# LOC100804739 – Leucine rich repeat protein in Glycine max

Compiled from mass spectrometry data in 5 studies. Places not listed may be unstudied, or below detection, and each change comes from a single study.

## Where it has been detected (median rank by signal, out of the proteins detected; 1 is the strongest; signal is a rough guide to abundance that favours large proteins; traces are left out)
  radicle | no. 430 of 3100 (1 study)
  root | no. 640 of 5500 (1 study)
  leaf | no. 580 of 1900 (3 studies, 450 to 700)

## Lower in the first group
  low phosphate vs high phosphate [first trifoliate leaves of soybean (Williams 82) seedlings grown hydroponically]: 2x (n=3)